TG O-16:0_16:0_20:4

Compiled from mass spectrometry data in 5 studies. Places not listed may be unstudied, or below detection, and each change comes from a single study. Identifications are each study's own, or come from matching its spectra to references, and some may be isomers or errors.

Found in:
• liver (Mus musculus) [2 studies]
• whole body (Haemonchus contortus) [1 study]
• mPDAC1 cells (Mus musculus) [1 study]
• pancreatic tumor cancer cells (Mus musculus) [1 study]
• pancreatic cancer cells (Mus musculus) [1 study]
• bone marrow-derived macrophages (Mus musculus) [1 study]

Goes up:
• mouse pancreatic ductal adenocarcinoma mPDAC1 cells cultured in RPMI | alpha-eleostearic acid (50 uM, 24 h) vs vehicle, in RPMI | 8.1-fold (n=3)
• mouse pancreatic ductal adenocarcinoma mPDAC1 cells cultured in tumor interstitial fluid medium (TIFM) | alpha-eleostearic acid (50 uM, 24 h) vs vehicle, in TIFM | 5.4-fold (n=3)
• mouse pancreatic ductal adenocarcinoma mPDAC1 cells cultured in TIFM supplemented with arginine (1.149 mM) | alpha-eleostearic acid (50 uM, 24 h) vs vehicle, in TIFM plus arginine | 10-fold (n=3)
• mouse mPDAC1 pancreatic cancer cells cultured in RPMI | tung oil-BSA vs fatty acid-free BSA, cells in RPMI | 3-fold (n=3)
• mouse mPDAC1 pancreatic cancer cells cultured in TIFM (tumor interstitial fluid medium) | tung oil-BSA vs fatty acid-free BSA, cells in TIFM | 3.6-fold (n=3)
• KrasG12D; Trp53-null mouse pancreatic ductal adenocarcinoma cells (mPDAC1) cultured in TIFM supplemented with 1.149 mM arginine vs KrasG12D; Trp53-null mouse pancreatic ductal adenocarcinoma cells (mPDAC1) cultured in TIFM | arginine supplementation (1.149 mM) vs none, in TIFM with lipid-replete serum | 2.8-fold (n=3)

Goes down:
• liver of 8-10 week old male C57BL/6J mice | Fads2 knockout vs wild type | 5.1-fold (n=3)
• KrasG12D; Trp53-null mouse pancreatic ductal adenocarcinoma cells (mPDAC1) cultured in RPMI-1640 | lipid-depleted vs lipid-replete serum, in RPMI | 1.9-fold (n=3)
• KrasG12D; Trp53-null mouse pancreatic ductal adenocarcinoma cells (mPDAC1) cultured in TIFM | lipid-depleted vs lipid-replete serum, in TIFM | 3-fold (n=3)
• KrasG12D; Trp53-null mouse pancreatic ductal adenocarcinoma cells (mPDAC1) cultured in TIFM supplemented with 1.149 mM arginine | lipid-depleted vs lipid-replete serum, in TIFM + arginine | 1.7-fold (n=3)